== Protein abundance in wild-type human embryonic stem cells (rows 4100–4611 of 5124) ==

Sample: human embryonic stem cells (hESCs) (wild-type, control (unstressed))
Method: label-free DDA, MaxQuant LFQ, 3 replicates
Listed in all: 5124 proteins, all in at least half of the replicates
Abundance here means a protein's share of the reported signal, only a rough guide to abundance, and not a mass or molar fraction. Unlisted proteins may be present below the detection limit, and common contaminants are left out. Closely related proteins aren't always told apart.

4100. NHLRC2 [11 ppm]
4101. EPB41L3 [11 ppm]
4102. OTUD6B [11 ppm, detected in 2 of 3]
4103. CILP2 [11 ppm]
4104. CPPED1 [11 ppm]
4105. KDM5A [11 ppm]
4106. FAM177A1 [10 ppm, detected in 2 of 3]
4107. MAP3K7 [10 ppm]
4108. PRR36 [10 ppm]
4109. INSR [10 ppm, detected in 2 of 3]
4110. SLC35B2 [10 ppm]
4111. FAM83D [10 ppm]
4112. TARBP2 [10 ppm]
4113. SIX4 [10 ppm]
4114. MTMR14 [10 ppm]
4115. EYA3 [10 ppm]
4116. BOD1 [10 ppm]
4117. STK3 [10 ppm]
4118. PBX1 [10 ppm]
4119. UBTD2 [10 ppm]
4120. MRPL40 [10 ppm]
4121. ACBD6 [10 ppm]
4122. LDB1 [10 ppm]
4123. ARFRP1 [10 ppm]
4124. MAFG/MAFK [10 ppm]
4125. MARK3 [10 ppm]
4126. DESI2 [10 ppm]
4127. COX15 [10 ppm, detected in 2 of 3]
4128. GPR89B/GPR89A [10 ppm]
4129. NPTN [10 ppm]
4130. DNTTIP1 [10 ppm]
4131. TRIM22 [10 ppm]
4132. SPG21 [10 ppm]
4133. UXS1 [10 ppm]
4134. DCTD [10 ppm, detected in 2 of 3]
4135. C19orf25 [10 ppm]
4136. CDCP1 [10 ppm]
4137. ATXN3 [10 ppm]
4138. RFX3 [10 ppm]
4139. SH3D19 [10 ppm]
4140. MECP2 [10 ppm]
4141. RANBP9 [10 ppm]
4142. HMGXB4 [10 ppm]
4143. GNPAT [10 ppm]
4144. CFAP298 [10 ppm]
4145. WDR55 [10 ppm]
4146. SPC24 [10 ppm]
4147. TENM3 [10 ppm]
4148. MACROD1 [10 ppm, detected in 2 of 3]
4149. CDC42EP4 [10 ppm]
4150. TRAPPC12 [10 ppm]
4151. WFS1 [10 ppm]
4152. DERA [10 ppm]
4153. CCDC71L [10 ppm, detected in 2 of 3]
4154. MPP7 [10 ppm]
4155. SGF29 [10 ppm]
4156. ZNF770 [10 ppm]
4157. ATM [10 ppm]
4158. NAT14 [10 ppm]
4159. TJAP1 [10 ppm]
4160. PEAK1 [10 ppm]
4161. XRCC4 [10 ppm]
4162. ZGPAT [10 ppm]
4163. DCLK1 [9.9 ppm]
4164. CENPVL1/CENPVL3 [9.9 ppm]
4165. GUSB [9.9 ppm]
4166. DNAJC5 [9.9 ppm, detected in 2 of 3]
4167. LIMD2 [9.9 ppm]
4168. CETN3 [9.9 ppm]
4169. COL6A2 [9.9 ppm]
4170. MYD88 [9.9 ppm]
4171. DNAJB14 [9.9 ppm]
4172. JUND [9.9 ppm]
4173. DHDDS [9.8 ppm]
4174. RB1 [9.8 ppm]
4175. ELL [9.8 ppm]
4176. ERMP1 [9.8 ppm, detected in 2 of 3]
4177. TLK1 [9.8 ppm]
4178. LZTFL1 [9.8 ppm]
4179. BCL7B/BCL7A [9.8 ppm]
4180. YIPF4 [9.8 ppm]
4181. SAP30 [9.7 ppm]
4182. CCNA2 [9.7 ppm]
4183. PIGU [9.7 ppm, detected in 2 of 3]
4184. SDF2 [9.7 ppm, detected in 2 of 3]
4185. MRPL32 [9.7 ppm]
4186. SLC29A1 [9.7 ppm]
4187. RGPD8 [9.7 ppm]
4188. PLCD1 [9.7 ppm]
4189. BANP [9.6 ppm]
4190. SUDS3 [9.6 ppm]
4191. USP34 [9.6 ppm]
4192. DEGS1 [9.6 ppm]
4193. WAC [9.6 ppm]
4194. DOCK4 [9.6 ppm]
4195. TRIM23 [9.6 ppm]
4196. CCNL1 [9.6 ppm]
4197. RAVER2 [9.6 ppm]
4198. SIN3B [9.6 ppm]
4199. NUDT15 [9.6 ppm]
4200. EHBP1 [9.5 ppm]
4201. PMVK [9.5 ppm]
4202. SPINT2 [9.5 ppm]
4203. ALS2 [9.5 ppm, detected in 2 of 3]
4204. COQ3 [9.5 ppm]
4205. ATP1A3 [9.5 ppm]
4206. MXRA7 [9.5 ppm]
4207. ZMYM1 [9.5 ppm]
4208. MEST [9.5 ppm]
4209. ANAPC10 [9.5 ppm]
4210. SUV39H2 [9.4 ppm]
4211. ATRN [9.4 ppm]
4212. SYT6 [9.4 ppm]
4213. VIL1 [9.4 ppm]
4214. ARHGAP19 [9.4 ppm]
4215. METTL1 [9.4 ppm]
4216. HEATR5A [9.4 ppm]
4217. FGFBP3 [9.4 ppm]
4218. COX19 [9.3 ppm, detected in 2 of 3]
4219. MTMR9 [9.3 ppm]
4220. KANK2 [9.3 ppm]
4221. SELENBP1 [9.3 ppm]
4222. MAZ [9.3 ppm]
4223. ZNF423 [9.3 ppm]
4224. TOP3A [9.2 ppm]
4225. UBL5 [9.2 ppm]
4226. DGUOK [9.2 ppm]
4227. PTPRA [9.2 ppm]
4228. RIC8A [9.2 ppm]
4229. SMG5 [9.2 ppm]
4230. HEATR5B [9.2 ppm]
4231. MASTL [9.2 ppm]
4232. GSTM2 [9.2 ppm, detected in 2 of 3]
4233. WNK3 [9.2 ppm]
4234. AHCYL2 [9.2 ppm]
4235. CHMP7 [9.2 ppm]
4236. ALG11 [9.1 ppm, detected in 2 of 3]
4237. NDUFA12 [9.1 ppm]
4238. AMT [9.1 ppm]
4239. FAH [9.1 ppm, detected in 2 of 3]
4240. PIR [9.1 ppm]
4241. CCDC51 [9.1 ppm]
4242. CDCA3 [9.1 ppm]
4243. ACTR1B [9 ppm, detected in 2 of 3]
4244. HDHD3 [9 ppm]
4245. PRR11 [9 ppm]
4246. RNF138 [9 ppm]
4247. TRAPPC1 [9 ppm]
4248. PRKRIP1 [9 ppm]
4249. ERI1 [9 ppm]
4250. C5orf22 [9 ppm]
4251. TRAPPC2B/TRAPPC2 [9 ppm]
4252. FAM234A [9 ppm]
4253. MRPL48 [9 ppm]
4254. MSTO1 [9 ppm]
4255. BRWD1 [9 ppm]
4256. LIMD1 [9 ppm]
4257. NTHL1 [9 ppm]
4258. NUF2 [8.9 ppm]
4259. BRCA1 [8.9 ppm]
4260. SLC6A6 [8.9 ppm, detected in 2 of 3]
4261. APIP [8.9 ppm]
4262. GRHL2 [8.9 ppm]
4263. FBLN2 [8.9 ppm]
4264. FAM124A [8.9 ppm]
4265. ELMO2 [8.9 ppm]
4266. INTS12 [8.9 ppm, detected in 2 of 3]
4267. GFER [8.9 ppm]
4268. MTCL1 [8.8 ppm, detected in 2 of 3]
4269. JADE3 [8.8 ppm]
4270. FTSJ1 [8.8 ppm]
4271. TRAF4 [8.8 ppm]
4272. STON2 [8.8 ppm]
4273. HMCES [8.8 ppm]
4274. QPCTL [8.8 ppm, detected in 2 of 3]
4275. CTU2 [8.7 ppm]
4276. CARNMT1 [8.7 ppm]
4277. ICAM1 [8.7 ppm]
4278. SIRT5 [8.7 ppm, detected in 2 of 3]
4279. CARS2 [8.7 ppm]
4280. MYL6B [8.7 ppm, detected in 2 of 3]
4281. SPPL2B [8.7 ppm]
4282. SRGAP2 [8.7 ppm]
4283. ZIC3 [8.6 ppm]
4284. NIBAN1 [8.6 ppm]
4285. ESS2 [8.6 ppm]
4286. VPS52 [8.6 ppm]
4287. ZNF830 [8.6 ppm]
4288. TRIM2 [8.6 ppm]
4289. PPP2R5A [8.6 ppm]
4290. KIF3A [8.6 ppm]
4291. CD74 [8.6 ppm]
4292. CLCN7 [8.6 ppm, detected in 2 of 3]
4293. GEMIN8 [8.6 ppm, detected in 2 of 3]
4294. POLG2 [8.6 ppm]
4295. SH3GLB2 [8.6 ppm]
4296. SMYD3 [8.6 ppm]
4297. ASF1B [8.6 ppm]
4298. ERVK3-1 [8.5 ppm]
4299. VEZF1 [8.5 ppm]
4300. CLSTN1 [8.5 ppm]
4301. PITHD1 [8.5 ppm, detected in 2 of 3]
4302. NECAP2 [8.5 ppm]
4303. TCEAL4 [8.5 ppm]
4304. ARHGEF40 [8.5 ppm]
4305. RAB8B [8.5 ppm]
4306. PALM3 [8.4 ppm]
4307. UBL4A [8.4 ppm]
4308. TRMT61B [8.4 ppm]
4309. LYRM4 [8.4 ppm]
4310. DCBLD2 [8.4 ppm]
4311. FAM120B [8.4 ppm]
4312. AP3S2 [8.4 ppm]
4313. WDR4 [8.4 ppm, detected in 2 of 3]
4314. SEMA4B [8.4 ppm]
4315. ACOX3 [8.4 ppm]
4316. MCAM [8.3 ppm]
4317. ACTR3B [8.3 ppm]
4318. FGFR1/FGFR3 [8.3 ppm]
4319. PEF1 [8.3 ppm]
4320. DVL2 [8.3 ppm, detected in 2 of 3]
4321. HPCA/HPCAL1/NCALD [8.3 ppm]
4322. PEX6 [8.3 ppm]
4323. NFYA [8.3 ppm, detected in 2 of 3]
4324. CFL2 [8.3 ppm, detected in 2 of 3]
4325. MED22 [8.3 ppm]
4326. NF1 [8.3 ppm]
4327. CERS6 [8.3 ppm, detected in 2 of 3]
4328. ANKMY2 [8.3 ppm]
4329. DECR2 [8.3 ppm]
4330. GPAT4 [8.3 ppm]
4331. NUCKS1 [8.3 ppm]
4332. PTGR2 [8.2 ppm]
4333. C8orf82 [8.2 ppm]
4334. ERICH1 [8.2 ppm]
4335. TADA2B [8.2 ppm]
4336. GALE [8.2 ppm, detected in 2 of 3]
4337. DDR1 [8.2 ppm]
4338. YIPF6 [8.2 ppm]
4339. SYNRG [8.2 ppm]
4340. TMEM245 [8.2 ppm]
4341. SHMT1 [8.2 ppm]
4342. CEP85 [8.1 ppm]
4343. ACSF3 [8.1 ppm]
4344. GPC6 [8.1 ppm]
4345. FAM118B [8.1 ppm, detected in 2 of 3]
4346. STAT2 [8.1 ppm]
4347. HIC2 [8.1 ppm]
4348. POLR3C [8.1 ppm]
4349. PIAS4 [8.1 ppm]
4350. CWF19L2 [8.1 ppm]
4351. WDR41 [8.1 ppm]
4352. DHX40 [8.1 ppm]
4353. ACSL1 [8 ppm]
4354. MTHFS [8 ppm]
4355. ARHGAP8 [8 ppm]
4356. MED25 [8 ppm, detected in 2 of 3]
4357. TMEM126A [8 ppm, detected in 2 of 3]
4358. TBC1D5 [8 ppm]
4359. PANK3/PANK2 [8 ppm]
4360. RNF181 [8 ppm, detected in 2 of 3]
4361. INPPL1 [8 ppm, detected in 2 of 3]
4362. UBE3C [8 ppm]
4363. CREG1 [8 ppm, detected in 2 of 3]
4364. FHL3 [8 ppm]
4365. ZBTB43 [8 ppm]
4366. AHDC1 [7.9 ppm]
4367. ATE1 [7.9 ppm]
4368. STARD7 [7.9 ppm]
4369. TDRKH [7.9 ppm]
4370. PLGRKT [7.9 ppm]
4371. GON4L [7.9 ppm]
4372. SORBS2 [7.9 ppm]
4373. GORASP1 [7.9 ppm, detected in 2 of 3]
4374. PHF20 [7.9 ppm]
4375. PRKACB [7.9 ppm]
4376. VPS41 [7.9 ppm]
4377. FABP7 [7.9 ppm]
4378. MAGED4 [7.9 ppm]
4379. MID1IP1 [7.9 ppm]
4380. ANKS1A [7.9 ppm]
4381. ARHGAP11A [7.9 ppm]
4382. XPO6 [7.9 ppm]
4383. PPM1H [7.9 ppm, detected in 2 of 3]
4384. COQ8B [7.8 ppm]
4385. ACSF2 [7.8 ppm]
4386. RMI2 [7.8 ppm]
4387. LRCH2 [7.8 ppm]
4388. CIAO2B [7.8 ppm, detected in 2 of 3]
4389. MYC [7.8 ppm, detected in 2 of 3]
4390. SARM1 [7.8 ppm]
4391. PRKAA1 [7.8 ppm, detected in 2 of 3]
4392. ZNF525/ZNF888/ZNF468 [7.8 ppm]
4393. SPRY4 [7.8 ppm, detected in 2 of 3]
4394. RNASEH2B [7.8 ppm]
4395. GOLPH3L [7.7 ppm, detected in 2 of 3]
4396. C6orf120 [7.7 ppm, detected in 2 of 3]
4397. LDLR [7.7 ppm]
4398. HTRA2 [7.7 ppm]
4399. SDE2 [7.7 ppm]
4400. PDCD2 [7.7 ppm]
4401. PRR12 [7.7 ppm, detected in 2 of 3]
4402. PKNOX1 [7.7 ppm, detected in 2 of 3]
4403. METTL5 [7.6 ppm]
4404. DPM3 [7.6 ppm, detected in 2 of 3]
4405. MIER1 [7.6 ppm]
4406. PHF21A [7.6 ppm]
4407. MTM1 [7.6 ppm]
4408. DHX35 [7.6 ppm]
4409. NUS1 [7.6 ppm]
4410. ESRP2 [7.6 ppm, detected in 2 of 3]
4411. GATD1 [7.6 ppm]
4412. RPTOR [7.6 ppm]
4413. SLC25A12 [7.6 ppm, detected in 2 of 3]
4414. EXTL2 [7.6 ppm]
4415. UBE2Z [7.6 ppm, detected in 2 of 3]
4416. CBLL1 [7.6 ppm]
4417. LZIC [7.6 ppm]
4418. EIPR1 [7.6 ppm, detected in 2 of 3]
4419. SLC25A17 [7.6 ppm]
4420. DUSP3 [7.5 ppm, detected in 2 of 3]
4421. ZNF143 [7.5 ppm]
4422. TPMT [7.5 ppm]
4423. USP47 [7.5 ppm]
4424. RABGAP1 [7.5 ppm, detected in 2 of 3]
4425. MED12 [7.5 ppm]
4426. NISCH [7.5 ppm]
4427. CDC42BPG [7.5 ppm]
4428. BRPF3 [7.5 ppm]
4429. RBIS [7.5 ppm]
4430. SELENOS [7.5 ppm]
4431. LRAT [7.5 ppm, detected in 2 of 3]
4432. RFX1 [7.4 ppm]
4433. HEXIM1 [7.4 ppm, detected in 2 of 3]
4434. SUMF1 [7.4 ppm]
4435. THUMPD3 [7.4 ppm, detected in 2 of 3]
4436. PASK [7.4 ppm]
4437. SNX8 [7.4 ppm, detected in 2 of 3]
4438. RPAP1 [7.4 ppm]
4439. FAM91A1 [7.4 ppm]
4440. SSBP3/SSBP2 [7.4 ppm, detected in 2 of 3]
4441. YIPF5 [7.4 ppm]
4442. SORBS1 [7.4 ppm, detected in 2 of 3]
4443. TADA1 [7.4 ppm]
4444. LRATD2 [7.4 ppm]
4445. UGT8 [7.4 ppm, detected in 2 of 3]
4446. CENPU [7.3 ppm, detected in 2 of 3]
4447. FUCA1 [7.3 ppm]
4448. RAD54L2 [7.3 ppm]
4449. FBXO30 [7.3 ppm]
4450. EDRF1 [7.3 ppm]
4451. KLRG2 [7.3 ppm]
4452. ZNF592 [7.3 ppm]
4453. RPUSD3 [7.3 ppm]
4454. CUTC [7.2 ppm, detected in 2 of 3]
4455. PISD [7.2 ppm, detected in 2 of 3]
4456. TSHZ3 [7.2 ppm, detected in 2 of 3]
4457. ARHGEF11 [7.2 ppm]
4458. COL12A1 [7.2 ppm, detected in 2 of 3]
4459. CTSZ [7.2 ppm, detected in 2 of 3]
4460. NHERF2 [7.2 ppm, detected in 2 of 3]
4461. GPRC5C [7.2 ppm]
4462. CHMP2B [7.2 ppm, detected in 2 of 3]
4463. PPIP5K2 [7.2 ppm]
4464. TAF1/TAF1L [7.2 ppm]
4465. MLLT11 [7.2 ppm]
4466. DOCK1 [7.2 ppm]
4467. NBEA [7.2 ppm, detected in 2 of 3]
4468. USP33 [7.1 ppm, detected in 2 of 3]
4469. DHX34 [7.1 ppm]
4470. C11orf68 [7.1 ppm]
4471. KAT8 [7.1 ppm]
4472. ACP6 [7.1 ppm]
4473. BOLA3 [7.1 ppm]
4474. PARL [7.1 ppm, detected in 2 of 3]
4475. PARS2 [7.1 ppm]
4476. ROBO1 [7.1 ppm, detected in 2 of 3]
4477. WRN [7 ppm]
4478. KANSL1 [7 ppm]
4479. FSD1 [7 ppm]
4480. NGLY1 [7 ppm, detected in 2 of 3]
4481. KIAA2013 [7 ppm]
4482. UBR7 [7 ppm, detected in 2 of 3]
4483. GTPBP8 [7 ppm]
4484. COL26A1 [7 ppm]
4485. ACAP2 [7 ppm, detected in 2 of 3]
4486. TCAF1 [7 ppm]
4487. CUX1 [7 ppm]
4488. NDUFB8 [6.9 ppm, detected in 2 of 3]
4489. TUT7 [6.9 ppm]
4490. CCNYL1 [6.9 ppm, detected in 2 of 3]
4491. YJU2 [6.9 ppm, detected in 2 of 3]
4492. NNT [6.9 ppm, detected in 2 of 3]
4493. TMBIM6 [6.9 ppm, detected in 2 of 3]
4494. CDK17 [6.9 ppm]
4495. FKBP15 [6.9 ppm]
4496. DSC2 [6.9 ppm]
4497. BRAP [6.9 ppm]
4498. SLC35A4 [6.9 ppm, detected in 2 of 3]
4499. YBX2 [6.9 ppm, detected in 2 of 3]
4500. BRMS1L [6.9 ppm]
4501. RNF113A [6.8 ppm, detected in 2 of 3]
4502. CHRAC1 [6.8 ppm, detected in 2 of 3]
4503. SMG1 [6.8 ppm]
4504. BUD23 [6.8 ppm]
4505. SALL3 [6.8 ppm]
4506. UGT3A2 [6.8 ppm]
4507. VPS53 [6.8 ppm]
4508. PXDNL [6.8 ppm]
4509. NEK9 [6.8 ppm]
4510. CORO1A [6.8 ppm]
4511. PHKA2 [6.8 ppm]
4512. RASA1 [6.8 ppm]
4513. TUBB4A [6.8 ppm, detected in 2 of 3]
4514. ZNF48 [6.8 ppm]
4515. MAX [6.7 ppm, detected in 2 of 3]
4516. VANGL2 [6.7 ppm]
4517. UBE2Q1 [6.7 ppm]
4518. DMD [6.7 ppm]
4519. WWP2 [6.7 ppm]
4520. GRB10 [6.7 ppm]
4521. MYO10 [6.7 ppm]
4522. INO80E [6.7 ppm]
4523. CIAO2A [6.7 ppm]
4524. FAM111B [6.7 ppm]
4525. PIKFYVE [6.7 ppm]
4526. ARMH3 [6.7 ppm]
4527. GIGYF1 [6.7 ppm]
4528. NSMCE1 [6.7 ppm]
4529. PACS1 [6.7 ppm]
4530. POP5 [6.7 ppm]
4531. GLIPR2 [6.7 ppm, detected in 2 of 3]
4532. MRM1 [6.6 ppm]
4533. VIPAS39 [6.6 ppm]
4534. FAM76A [6.6 ppm]
4535. CAMSAP1 [6.6 ppm]
4536. CWC25 [6.6 ppm]
4537. NFATC2IP [6.6 ppm]
4538. SFMBT1 [6.6 ppm, detected in 2 of 3]
4539. HDAC3 [6.6 ppm]
4540. MAGT1 [6.6 ppm, detected in 2 of 3]
4541. LRRFIP2 [6.6 ppm, detected in 2 of 3]
4542. FBXO11 [6.6 ppm]
4543. KSR1 [6.6 ppm]
4544. ZCCHC7 [6.6 ppm, detected in 2 of 3]
4545. NID2 [6.6 ppm, detected in 2 of 3]
4546. POTEE/POTEF/POTEI [6.5 ppm, detected in 2 of 3]
4547. ZNF512B [6.5 ppm]
4548. WWP1 [6.5 ppm, detected in 2 of 3]
4549. STX3 [6.5 ppm, detected in 2 of 3]
4550. NAA30 [6.5 ppm, detected in 2 of 3]
4551. GNG4 [6.5 ppm, detected in 2 of 3]
4552. NSD3 [6.5 ppm, detected in 2 of 3]
4553. PAN2 [6.5 ppm]
4554. LGALSL [6.5 ppm, detected in 2 of 3]
4555. RNF220 [6.5 ppm, detected in 2 of 3]
4556. RASA2 [6.5 ppm]
4557. NEDD1 [6.4 ppm]
4558. ALKBH7 [6.4 ppm, detected in 2 of 3]
4559. TRAPPC6B [6.4 ppm]
4560. SMG9 [6.4 ppm]
4561. DNAJC1 [6.4 ppm]
4562. MEA1 [6.4 ppm, detected in 2 of 3]
4563. PRKCA [6.4 ppm, detected in 2 of 3]
4564. UNC13B [6.4 ppm]
4565. PATJ [6.4 ppm]
4566. ITGA3 [6.4 ppm]
4567. TMED5 [6.4 ppm, detected in 2 of 3]
4568. POLR3F [6.3 ppm]
4569. XXYLT1 [6.3 ppm]
4570. RMND5A [6.3 ppm]
4571. C1GALT1C1 [6.3 ppm, detected in 2 of 3]
4572. GTF2H3 [6.3 ppm]
4573. FNBP1 [6.3 ppm]
4574. CREBBP [6.3 ppm]
4575. FAM83H [6.3 ppm]
4576. INTS15 [6.3 ppm]
4577. EIF4ENIF1 [6.3 ppm]
4578. MAPK7 [6.3 ppm]
4579. KCTD3 [6.3 ppm, detected in 2 of 3]
4580. ZNF8 [6.3 ppm, detected in 2 of 3]
4581. ID1 [6.2 ppm]
4582. ARSK [6.2 ppm]
4583. TMEM106B [6.2 ppm]
4584. THNSL1 [6.2 ppm]
4585. C1GALT1 [6.2 ppm, detected in 2 of 3]
4586. DZIP3 [6.2 ppm, detected in 2 of 3]
4587. MGAT1 [6.2 ppm, detected in 2 of 3]
4588. BAG4 [6.2 ppm, detected in 2 of 3]
4589. MINK1 [6.1 ppm]
4590. MZT2A/MZT2B [6.1 ppm]
4591. USP6NL [6.1 ppm, detected in 2 of 3]
4592. FAT1 [6.1 ppm]
4593. ANK2 [6.1 ppm]
4594. PANX1 [6.1 ppm, detected in 2 of 3]
4595. DTNA [6.1 ppm, detected in 2 of 3]
4596. PDZD8 [6.1 ppm]
4597. TSPYL1 [6.1 ppm, detected in 2 of 3]
4598. RMI1 [6.1 ppm]
4599. RWDD4 [6 ppm, detected in 2 of 3]
4600. ECE1 [6 ppm, detected in 2 of 3]
4601. BCLAF3 [6 ppm]
4602. TP53I3 [6 ppm, detected in 2 of 3]
4603. NAA20 [6 ppm, detected in 2 of 3]
4604. DVL3 [6 ppm]
4605. ZNF93 [6 ppm]
4606. BORCS5 [6 ppm, detected in 2 of 3]
4607. CYB5R2 [6 ppm, detected in 2 of 3]
4608. CUL7 [6 ppm]
4609. ABRAXAS2 [6 ppm]
4610. MAP2K7 [6 ppm, detected in 2 of 3]
4611. MKRN2 [6 ppm]